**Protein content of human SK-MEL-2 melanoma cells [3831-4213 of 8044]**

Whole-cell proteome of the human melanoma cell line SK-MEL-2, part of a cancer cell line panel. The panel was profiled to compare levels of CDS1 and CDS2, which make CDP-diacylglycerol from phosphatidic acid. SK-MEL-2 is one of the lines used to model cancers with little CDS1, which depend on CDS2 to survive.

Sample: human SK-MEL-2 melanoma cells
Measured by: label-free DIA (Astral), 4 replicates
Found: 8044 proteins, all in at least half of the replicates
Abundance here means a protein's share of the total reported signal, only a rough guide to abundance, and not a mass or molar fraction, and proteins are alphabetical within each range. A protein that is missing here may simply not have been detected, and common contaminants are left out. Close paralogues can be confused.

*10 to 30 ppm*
Phosphatidylserine lipase ABHD16A (ABHD16A); BRCA1-A complex subunit Abraxas 1 (ABRAXAS1); Activator of basal transcription 1 (ABT1); Isobutyryl-CoA dehydrogenase, mitochondrial (ACAD8); Acyl-coenzyme A thioesterase 8 (ACOT8); Malonate--CoA ligase ACSF3, mitochondrial (ACSF3); Acetyl-coenzyme A synthetase, cytoplasmic (ACSS2); Actin-related protein 8 (ACTR8); Arf-GAP with GTPase, ANK repeat and PH domain-containing protein 3 (AGAP3); Axin interactor, dorsalization-associated protein (AIDA); A-kinase anchor protein 13 (AKAP13); RAC-beta serine/threonine-protein kinase (AKT2); Dolichyl-phosphate beta-glucosyltransferase (ALG5); RNA demethylase ALKBH5 (ALKBH5); E3 ubiquitin-protein ligase AMFR (AMFR); Anaphase-promoting complex subunit 10 (ANAPC10); Anaphase-promoting complex subunit 2 (ANAPC2); Ankyrin repeat and KH domain-containing protein 1 (ANKHD1); Anillin (ANLN); AP-1 complex-associated regulatory protein (AP1AR); AP-1 complex subunit sigma-2 (AP1S2); Serine/threonine-protein kinase A-Raf (ARAF); ADP-ribosylation factor-like protein 6-interacting protein 6 (ARL6IP6); Armadillo repeat-containing protein 1 (ARMC1); Arylsulfatase F (ARSF/ARSL/ARSD/…); Arf-GAP with SH3 domain, ANK repeat and PH domain-containing protein 1 (ASAP1).
Argininosuccinate lyase (ASL); Tether containing UBX domain for GLUT4 (ASPSCR1); Autophagy-related protein 101 (ATG101); Autophagy protein 5 (ATG5); Atlastin-2 (ATL2); All-trans retinoic acid-induced differentiation factor (ATRAID); Attractin (ATRN); Cholinesterase (BCHE); 2-oxoisovalerate dehydrogenase subunit alpha, mitochondrial (BCKDHA); B-cell CLL/lymphoma 7 protein family member A (BCL7A); Dual E2 ubiquitin-conjugating enzyme/E3 ubiquitin-protein ligase BIRC6 (BIRC6); BolA-like protein 3 (BOLA3); Serine hydrolase BPHL (BPHL); Nucleosome-remodeling factor subunit BPTF (BPTF); Bromodomain-containing protein 2 (BRD2); Bromodomain-containing protein 8 (BRD8); Mitochondrial protein C2orf69 (C2orf69); UPF0598 protein C8orf82 (C8orf82); Calretinin (CALB2); Calcium/calmodulin-dependent protein kinase type II subunit gamma (CAMK2G); Calpain-7 (CAPN7); Probable cysteine--tRNA ligase, mitochondrial (CARS2); Caspase-2 (CASP2); Caspase-4 (CASP4); Caspase-7 (CASP7); Caveolae-associated protein 3 (CAVIN3).
Chromobox protein homolog 8 (CBX8); Thyroid transcription factor 1-associated protein 26 (CCDC59); Girdin (CCDC88A); CCN family member 2 (CCN2); Vacuolar fusion protein CCZ1 homolog B (CCZ1B/CCZ1); CD81 antigen (CD81); CD9 antigen (CD9); Borealin (CDCA8); Cyclin-dependent kinase 3 (CDK3); Mitochondrial tRNA methylthiotransferase CDK5RAP1 (CDK5RAP1); Threonylcarbamoyladenosine tRNA methylthiotransferase (CDKAL1); CCAAT/enhancer-binding protein beta (CEBPB); Histone H3-like centromeric protein A (CENPA); Centrosomal protein of 170 kDa protein B (CEP170B); Centrosomal protein of 55 kDa (CEP55); Choline/ethanolaminephosphotransferase 1 (CEPT1); Ceramide synthase 5 (CERS5); Cilia- and flagella-associated protein 298 (CFAP298); Cilia- and flagella-associated protein 45 (CFAP45); Chromodomain-helicase-DNA-binding protein 8 (CHD8); Charged multivesicular body protein 4a (CHMP4A); Inhibitor of nuclear factor kappa-B kinase subunit alpha (CHUK); H(+)/Cl(-) exchange transporter 3 (CLCN3); Dual specificity protein kinase CLK1 (CLK1); Lipid scramblase CLPTM1L (CLPTM1L); CCR4-NOT transcription complex subunit 2 (CNOT2).
Conserved oligomeric Golgi complex subunit 8 (COG8); COMM domain-containing protein 10 (COMMD10); COMM domain-containing protein 7 (COMMD7); COMM domain-containing protein 9 (COMMD9); Coatomer subunit epsilon (COPE); Carboxypeptidase M (CPM); Cleavage and polyadenylation specificity factor subunit 4 (CPSF4); Cyclic AMP-responsive element-binding protein 1 (CREB1); Alpha-crystallin B chain (CRYAB); Quinone oxidoreductase-like protein 1 (CRYZL1); Catenin beta-1 (CTNNB1); Homeobox protein cut-like 1 (CUX1); Spliceosome-associated protein CWC27 homolog (CWC27); Cysteine-rich and transmembrane domain-containing protein 1 (CYSTM1); DDB1- and CUL4-associated factor 8 (DCAF8); DNA damage-binding protein 2 (DDB2); ATP-dependent DNA helicase DDX31 (DDX31); Probable ATP-dependent RNA helicase DDX43 (DDX43); DENN domain-containing protein 10 (DENND10/DENND10P1); Deoxyhypusine synthase (DHPS); Putative ATP-dependent RNA helicase DHX57 (DHX57); Diablo IAP-binding mitochondrial protein (DIABLO); Disks large homolog 5 (DLG5); DnaJ homolog subfamily B member 14 (DNAJB14); tRNA-uridine aminocarboxypropyltransferase 2 (DTWD2); Dual specificity protein phosphatase 23 (DUSP23).
Dual specificity protein phosphatase 4 (DUSP4); Cytoplasmic dynein 2 heavy chain 1 (DYNC2H1); Protein ecdysoneless homolog (ECD); Endothelin-converting enzyme 1 (ECE1); EEF1A lysine methyltransferase 4 (EEF1AKMT4/EEF1AKMT4-ECE2); Elongation factor-like GTPase 1 (EFL1); Engulfment and cell motility protein 2 (ELMO2); ER membrane protein complex subunit 3 (EMC3); Endonuclease domain-containing 1 protein (ENDOD1); EPM2A-interacting protein 1 (EPM2AIP1); Epsin-1 (EPN1); General transcription and DNA repair factor IIH helicase subunit XPD (ERCC2); General transcription and DNA repair factor IIH helicase/translocase subunit XPB (ERCC3); DNA repair endonuclease XPF (ERCC4); Electron transfer flavoprotein-ubiquinone oxidoreductase, mitochondrial (ETFDH); Exocyst complex component 6 (EXOC6); Protein FAM133B (FAM133B/FAM133A); Protein FAM76A (FAM76A); Ferredoxin-2, mitochondrial (FDX2); Acidic fibroblast growth factor intracellular-binding protein (FIBP); Forkhead box protein K2 (FOXK2); Protein furry homolog-like (FRYL); Fibronectin type III and SPRY domain-containing protein 1 (FSD1); Tissue alpha-L-fucosidase (FUCA1); FYVE and coiled-coil domain-containing protein 1 (FYCO1); Grancalcin (GCA).
GRIP and coiled-coil domain-containing protein 2 (GCC2); Gem-associated protein 2 (GEMIN2); Gem-associated protein 6 (GEMIN6); ADP-ribosylation factor-binding protein GGA3 (GGA3); Vitamin K-dependent gamma-carboxylase (GGCX); DNA replication complex GINS protein PSF1 (GINS1); DNA replication complex GINS protein PSF3 (GINS3); Glutamine synthetase (GLUL); Geminin (GMNN); Guanine nucleotide-binding protein G(q) subunit alpha (GNAQ); N-acetylglucosamine-1-phosphotransferase subunits alpha/beta (GNPTAB); G patch domain-containing protein 11 (GPATCH11); Protein GPR107 (GPR107); Histone H1.1 (H1-1); Intracellular hyaluronan-binding protein 4 (HABP4); 2-hydroxyacyl-CoA lyase 1 (HACL1); Haloacid dehalogenase-like hydrolase domain-containing protein 2 (HDHD2); Probable E3 ubiquitin-protein ligase HERC1 (HERC1); HLA class I histocompatibility antigen, C alpha chain (HLA-C); BLOC-2 complex member HPS5 (HPS5); Isoamyl acetate-hydrolyzing esterase 1 homolog (IAH1); Iron-sulfur cluster assembly factor IBA57, mitochondrial (IBA57); Interferon-induced helicase C domain-containing protein 1 (IFIH1); Insulin-like growth factor-binding protein 7 (IGFBP7); Inositol monophosphatase 2 (IMPA2); Inner centromere protein (INCENP).
Integrator complex subunit 12 (INTS12); Integrator complex subunit 9 (INTS9); Importin-8 (IPO8); Iron-sulfur cluster assembly enzyme ISCU (ISCU); Interferon-stimulated 20 kDa exonuclease-like 2 (ISG20L2); E3 ubiquitin-protein ligase Itchy homolog (ITCH); Inositol 1,4,5-trisphosphate-gated calcium channel ITPR1 (ITPR1); Protein ITPRID2 (ITPRID2); Intersectin-1 (ITSN1); Keratinocyte-associated transmembrane protein 2 (KCT2); BTB/POZ domain-containing protein KCTD9 (KCTD9); Lysine-specific demethylase 3A (KDM3A); KH homology domain-containing protein 4 (KHDC4); Kinesin-like protein KIF3A (KIF3A); LINE-1 retrotransposable element ORF1 protein (L1RE1); DNA ligase 4 (LIG4); VIP36-like protein (LMAN2L); Endoplasmic reticulum junction formation protein lunapark (LNPK); Leucine-rich repeat-containing protein 7 (LRRC7); LYR motif-containing protein 4 (LYRM4); Amine oxidase [flavin-containing] A (MAOA); Dual specificity mitogen-activated protein kinase kinase 7 (MAP2K7); Mitogen-activated protein kinase kinase kinase 2 (MAP3K2); Myc-associated zinc finger protein (MAZ); Methyl-CpG-binding domain protein 4 (MBD4); Colorectal mutant cancer protein (MCC).
Mucolipin-3 (MCOLN3); Methyl-CpG-binding protein 2 (MECP2); Mediator of RNA polymerase II transcription subunit 15 (MED15); Methyltransferase-like 26 (METTL26); Alpha-1,3-mannosyl-glycoprotein 2-beta-N-acetylglucosaminyltransferase (MGAT1); MICOS complex subunit MIC13 (MICOS13); Migration and invasion enhancer 1 (MIEN1); Mitochondrial intermediate peptidase (MIPEP); Microphthalmia-associated transcription factor (MITF); E3 ubiquitin-protein ligase makorin-2 (MKRN2); DNA mismatch repair protein Mlh1 (MLH1); Adenylyltransferase and sulfurtransferase MOCS3 (MOCS3); DNA-3-methyladenine glycosylase (MPG); Myosin phosphatase Rho-interacting protein (MPRIP); Large ribosomal subunit protein bL32m (MRPL32); Large ribosomal subunit protein bL33m (MRPL33); Large ribosomal subunit protein mL50 (MRPL50); Cytochrome b (MT-CYB); Transcription termination factor 3, mitochondrial (MTERF3); Phosphatidylinositol-3,5-bisphosphate 3-phosphatase MTMR14 (MTMR14); N-alpha-acetyltransferase 35, NatC auxiliary subunit (NAA35); Nucleus accumbens-associated protein 1 (NACC1); Asparaginyl-tRNA synthetase (NARS2); Probable N-acetyltransferase 14 (NAT14); SH2/SH3 adapter protein NCK1 (NCK1); Nuclear receptor corepressor 2 (NCOR2).
Nuclear distribution protein nudE homolog 1 (NDE1); E3 ubiquitin-protein ligase NEDD4 (NEDD4); Negative elongation factor E (NELFE); Nuclear envelope integral membrane protein 1 (NEMP1); Nucleolus and neural progenitor protein (NEPRO); Nuclear factor of activated T-cells 5 (NFAT5); Nuclear transcription factor Y subunit beta (NFYB); Protein NipSnap homolog 1 (NIPSNAP1); Protein NipSnap homolog 3A (NIPSNAP3A); NmrA-like family domain-containing protein 1 (NMRAL1); Nitric oxide-associated protein 1 (NOA1); Carboxyl-terminal PDZ ligand of neuronal nitric oxide synthase protein (NOS1AP); Neuropilin-2 (NRP2); Protein FAN (NSMAF); E3 SUMO-protein ligase NSE2 (NSMCE2); Non-structural maintenance of chromosomes element 3 homolog (NSMCE3); Tudor-interacting repair regulator protein (NUDT16L1); Optineurin (OPTN); Oxysterol-binding protein-related protein 10 (OSBPL10); OTU domain-containing protein 4 (OTUD4); PAX3- and PAX7-binding protein 1 (PAXBP1); Pterin-4-alpha-carbinolamine dehydratase 2 (PCBD2); Pre-mRNA cleavage complex 2 protein Pcf11 (PCF11); Phosphoenolpyruvate carboxykinase [GTP], mitochondrial (PCK2); Retinal rod rhodopsin-sensitive cGMP 3',5'-cyclic phosphodiesterase subunit delta (PDE6D); Prefoldin subunit 5 (PFDN5).
Geranylgeranyl transferase type-1 subunit beta (PGGT1B); Histone lysine demethylase PHF8 (PHF8); Phosphatidylinositol 4,5-bisphosphate 3-kinase catalytic subunit delta isoform (PIK3CD); PIN2/TERF1-interacting telomerase inhibitor 1 (PINX1); Serine/threonine-protein kinase N2 (PKN2); Myelin proteolipid protein (PLP1); Phosphomannomutase 1 (PMM1); Probable thioesterase PNKD (PNKD); Podocalyxin (PODXL); Pogo transposable element with ZNF domain (POGZ); DNA-directed RNA polymerase III subunit RPC2 (POLR3B); DNA-directed RNA polymerase III subunit RPC5 (POLR3E); Inositol hexakisphosphate and diphosphoinositol-pentakisphosphate kinase 2 (PPIP5K2); Protein phosphatase 1B (PPM1B); Neurabin-2 (PPP1R9B); Lysosomal thioesterase PPT2 (PPT2); Protein arginine N-methyltransferase 7 (PRMT7); Protein prenyltransferase alpha subunit repeat-containing protein 1 (PTAR1); Phosphatidylserine synthase 2 (PTDSS2); Prostaglandin reductase 2 (PTGR2); Focal adhesion kinase 1 (PTK2); Receptor-type tyrosine-protein phosphatase F (PTPRF); Peptidyl-tRNA hydrolase (PTRH1); Putative peptidyl-tRNA hydrolase PTRHD1 (PTRHD1); Pumilio homolog 2 (PUM2); Uncharacterized protein FLJ45252 (Q6ZSR9).
Sulfhydryl oxidase 2 (QSOX2); Ras-related protein Rab-23 (RAB23); Rab GTPase-binding effector protein 2 (RABEP2); Rab9 effector protein with kelch motifs (RABEPK); Rab-like protein 6 (RABL6); RAF proto-oncogene serine/threonine-protein kinase (RAF1); RalA-binding protein 1 (RALBP1); RNA-binding protein 33 (RBM33); RNA-binding motif protein, X-linked 2 (RBMX2); DNA-binding protein REPIN1 (REPIN1); Serine/threonine-protein kinase RIO2 (RIOK2); E3 ubiquitin-protein transferase RMND5A (RMND5A); E3 ubiquitin-protein ligase RNF126 (RNF126); E3 ubiquitin-protein ligase RNF213 (RNF213); Retinitis pigmentosa 9 protein (RP9); RNA polymerase II-associated protein 3 (RPAP3); Ribonuclease P protein subunit p25-like protein (RPP25L); Ribonuclease P protein subunit p38 (RPP38); Regulation of nuclear pre-mRNA domain-containing protein 2 (RPRD2); Pseudouridylate synthase RPUSD2 (RPUSD2); Mitochondrial mRNA pseudouridine synthase RPUSD3 (RPUSD3); Lysine-specific demethylase RSBN1L (RSBN1L); Ras suppressor protein 1 (RSU1); RNA 3'-terminal phosphate cyclase (RTCA); RWD domain-containing protein 4 (RWDD4); NAD(+) hydrolase SARM1 (SARM1).
Splicing factor, arginine/serine-rich 19 (SCAF1); Secretory carrier-associated membrane protein 4 (SCAMP4); Splicing regulator SDE2 (SDE2); SEC14-like protein 2 (SEC14L2); Serine incorporator 5 (SERINC5); Actin-histidine N-methyltransferase (SETD3); Splicing factor 3B subunit 5 (SF3B5); Sideroflexin-4 (SFXN4); SHC SH2 domain-binding protein 1 (SHCBP1); Protein Shroom1 (SHROOM1); Signal-induced proliferation-associated protein 1 (SIPA1); Signal-induced proliferation-associated 1-like protein 1 (SIPA1L1); Mitochondrial basic amino acids transporter (SLC25A29); Sulfate transporter (SLC26A2); Acetyl-coenzyme A transporter 1 (SLC33A1); CMP-sialic acid transporter (SLC35A1); Solute carrier family 35 member F2 (SLC35F2); Equilibrative nucleobase transporter 1 (SLC43A3); Nonsense-mediated mRNA decay factor SMG8 (SMG8); Survival motor neuron protein (SMN1); Sphingomyelin phosphodiesterase 4 (SMPD4); Smad nuclear-interacting protein 1 (SNIP1); U4/U6.U5 small nuclear ribonucleoprotein 27 kDa protein (SNRNP27); Snurportin-1 (SNUPN); Sorting nexin-30 (SNX30); Sorting nexin-4 (SNX4).
Sperm-associated antigen 5 (SPAG5); Kinetochore protein Spc24 (SPC24); Kinetochore protein Spc25 (SPC25); Protein Spindly (SPDL1); Protein sprouty homolog 1 (SPRY1); Translocon-associated protein subunit gamma (SSR3); CMP-N-acetylneuraminate-beta-galactosamide-alpha-2,3-sialyltransferase 4 (ST3GAL4); Beta-galactoside alpha-2,6-sialyltransferase 1 (ST6GAL1); Cohesin subunit SA-1 (STAG1); Serine/threonine-protein kinase 3 (STK3); Serine/threonine-protein kinase 38-like (STK38L); STE20/SPS1-related proline-alanine-rich protein kinase (STK39); Syntaxin-16 (STX16); Syntaxin-5 (STX5); Syntaxin-6 (STX6); SURP and G-patch domain-containing protein 1 (SUGP1); Antigen peptide transporter 1 (TAP1); Tax1-binding protein 1 (TAX1BP1); Tax1-binding protein 3 (TAX1BP3); TBC1 domain family member 4 (TBC1D4); Serine/threonine-protein kinase TBK1 (TBK1); TATA box-binding protein-like 1 (TBPL1); Transcription elongation factor A protein-like 1 (TCEAL1); Ribosome quality control complex subunit TCF25 (TCF25); Homeobox protein TGIF2LX (TGIF2LX/TGIF2LY); Trans-Golgi network integral membrane protein 2 (TGOLN2).
Acyl-coenzyme A thioesterase THEM4 (THEM4); Thiamine-triphosphatase (THTPA); Transducin-like enhancer protein 3 (TLE3); Transmembrane protein 164 (TMEM164); Transmembrane protein 209 (TMEM209); TOM1-like protein 1 (TOM1L1); Torsin-1B (TOR1B); Trafficking protein particle complex subunit 1 (TRAPPC1); Trafficking protein particle complex subunit 11 (TRAPPC11); Transcription intermediary factor 1-alpha (TRIM24); E3 ubiquitin-protein ligase TRIM32 (TRIM32); Thyroid receptor-interacting protein 11 (TRIP11); tRNA-splicing endonuclease subunit Sen34 (TSEN34); U5 small nuclear ribonucleoprotein TSSC4 (TSSC4); Protein tweety homolog 2 (TTYH2); Ubiquitin-associated domain-containing protein 1 (UBAC1); Ubiquitin-associated domain-containing protein 2 (UBAC2); E3 ubiquitin-protein ligase UBR1 (UBR1); BRCA1-A complex subunit RAP80 (UIMC1); Regulator of nonsense transcripts 2 (UPF2); Ubiquinol-cytochrome c reductase complex assembly factor 2 (UQCC2); Ubiquitin-related modifier 1 (URM1); Ubiquitin carboxyl-terminal hydrolase 16 (USP16); Ubiquitin carboxyl-terminal hydrolase 25 (USP25); Ubiquitin carboxyl-terminal hydrolase 33 (USP33); Ubiquitin carboxyl-terminal hydrolase 54 (USP54).
Spermatogenesis-defective protein 39 homolog (VIPAS39); Vacuolar protein sorting-associated protein 26C (VPS26C); VPS35 endosomal protein-sorting factor-like (VPS35L); Vacuolar protein-sorting-associated protein 36 (VPS36); von Willebrand factor A domain-containing protein 8 (VWA8); Actin-binding protein WASF1 (WASF1); WD repeat-containing protein 13 (WDR13); WD repeat-containing protein 37 (WDR37); WD repeat-containing protein 44 (WDR44); Integrator complex assembly factor WDR73 (WDR73); Wolframin (WFS1); E3 ubiquitin-protein ligase XIAP (XIAP); Exportin-4 (XPO4); 5'-3' exoribonuclease 1 (XRN1); Tyrosine-protein kinase Yes (YES1); Protein YIPF1 (YIPF1); Zinc finger CCCH domain-containing protein 13 (ZC3H13); Zinc finger CCCH domain-containing protein 7B (ZC3H7B); Zinc finger CCHC domain-containing protein 8 (ZCCHC8).